**Rattus norvegicus Mesd – LRP chaperone MESD**

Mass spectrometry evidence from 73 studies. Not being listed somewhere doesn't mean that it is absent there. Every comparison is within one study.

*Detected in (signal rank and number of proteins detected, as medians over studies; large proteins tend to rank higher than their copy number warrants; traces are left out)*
- spermatocytes  rank 200 of 4300 (1 study)
- spermatids  rank 210 of 4200 (1 study)
- bone marrow mesenchymal stromal cells  rank 400 of 7300 (1 study)
- Sertoli cells  rank 360 of 4400 (1 study)
- kidney tubules  rank 440 of 5900 (1 study)
- glomerulus  rank 540 of 6200 (1 study)
- C6 cells  rank 250 of 1300 (1 study)
- submandibular gland  rank 530 of 4700 (1 study)
- heart primordium  rank 690 of 7200 (1 study)
- atrial cardiomyocytes  rank 540 of 4400 (1 study)
- testis  rank 530 of 3000 (4 studies, 400 to 690)
- primitive heart tube  rank 830 of 7100 (1 study)
- cultured neuronal cells  rank 800 of 6300 (1 study)
- oligodendrocyte precursor cells  rank 630 of 3400 (1 study)
- cerebellar white matter  rank 760 of 4900 (1 study)
- INS-1 832/13 cells  rank 640 of 3200 (1 study)
- cerebellum molecular layer  rank 870 of 5100 (1 study)
- trigeminal ganglion  rank 1000 of 4800 (1 study)
- INS-1E cells  rank 1300 of 6300 (2 studies, 860 to 1600)
- PC12 cells  rank 970 of 3700 (2 studies, 860 to 1100)
- RCS cells  rank 940 of 3400 (1 study)
- lung  rank 1300 of 5100 (3 studies, 1300 to 1400)
- kidney  rank 1200 of 4000 (6 studies, 850 to 1500)
- astrocytes  rank 1200 of 3700 (1 study)
- cardiomyocytes  rank 1300 of 4000 (3 studies, 780 to 1400)
- R28 cells  rank 1400 of 4200 (1 study)
- ovary  rank 1100 of 2400 (1 study)
- prostate  rank 1500 of 3900 (1 study)
- medial amygdala  rank 1700 of 4500 (1 study)
- cardiomyocyte-neuron co-culture  rank 1200 of 2500 (1 study)
- hippocampus  rank 1900 of 5600 (5 studies, 1500 to 2200)
- cardiac fibroblasts  rank 1400 of 2800 (1 study)
- skeletal muscle  rank 1600 of 3400 (1 study)
- INS-1 cells  rank 1900 of 5000 (1 study)
- lateral septum  rank 1700 of 3800 (1 study)
- spinal cord  rank 2100 of 5500 (4 studies, 1400 to 3500)
- visual cortex  rank 1200 of 1900 (1 study)
- liver  rank 1700 of 3500 (10 studies, middle half 1300 to 1800)
- NR8383 cells  rank 2400 of 6000 (1 study)
- nucleus accumbens  rank 2500 of 5900 (2 studies, 2300 to 2700)
- primary hepatocytes  rank 1500 of 2200 (1 study)
- spleen  rank 1700 of 2600 (1 study)
- brain  rank 1800 of 2800 (5 studies, 1500 to 2200)
- heart left ventricle  rank 2100 of 3600 (2 studies, 1900 to 2400)
- heart  rank 2400 of 4500 (6 studies, 1800 to 2900)
- frontal cortex  rank 2700 of 5800 (2 studies, 1200 to 4200)
- neurointermediate lobe of pituitary  rank 3200 of 7400 (2 studies, 3000 to 3400)
- medial prefrontal cortex  rank 2500 of 4500 (1 study)
- cortical neurons  rank 2900 of 4700 (1 study)
- cerebral cortex  rank 2700 of 3900 (1 study)

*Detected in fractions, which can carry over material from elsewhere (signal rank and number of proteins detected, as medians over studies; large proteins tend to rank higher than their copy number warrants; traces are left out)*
- INS-1E cells, membranes  rank 540 of 9300 (1 study)
- cardiomyocytes, membranes and myofilaments  rank 270 of 1500 (1 study)
- liver, microsomes  rank 1500 of 5400 (1 study)
- L6 myoblasts, membranes  rank 1700 of 6200 (1 study)
- INS-1E cells, nucleus  rank 2600 of 9300 (1 study)

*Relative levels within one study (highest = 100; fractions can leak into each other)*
- testis 100, kidney 26, lung 22, liver 18, down to spleen 12
- testis 100, kidney 33, lung 22, skeletal muscle 17
- fractions of INS-1E cells: membranes 100, whole 56, nucleus 13, cytoplasm 3

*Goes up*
- 7-day myotubes vs undifferentiated myoblasts [membrane-enriched fraction of rat L6 myoblast cell line differentiated into myotubes]: 1.6× (n=3)

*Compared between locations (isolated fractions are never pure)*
- defect callus with scaffold vs contralateral bone, diabetic rats, 21 days [femoral bone tissue of rats]: 1.8× higher (n=4)
- cytoplasm vs total lysate [Rattus norvegicus INS-1E cells]: 19× lower (n=3)
- nucleus vs total lysate [Rattus norvegicus INS-1E cells]: 4.3× lower (n=3)
- kidney vs liver [Rattus norvegicus]: 1.5× higher (n=3)
- lung vs kidney [Rattus norvegicus]: 1.6× lower (n=4)
- leg muscle vs kidney [Rattus norvegicus]: 1.6× lower (n=4)
- testis vs liver, both fresh frozen [Rattus norvegicus]: 4.2× higher (n=4)
- testis vs kidney [Rattus norvegicus]: 3.1× higher (n=4)
- testis vs liver [Rattus norvegicus]: 2.8× higher (n=3)